## Ureidopropionase, beta (upb1) in Danio rerio [B0V1I3]

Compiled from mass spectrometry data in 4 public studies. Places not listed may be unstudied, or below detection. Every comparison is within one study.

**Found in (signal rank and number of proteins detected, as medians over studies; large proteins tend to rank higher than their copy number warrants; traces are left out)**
• liver  rank 350 of 5200 (1 study)
• endothelial cells  rank 1000 of 2000 (1 study)
• larva  rank 2600 of 6000 (1 study)
• larval trunk  rank 3600 of 5700 (1 study)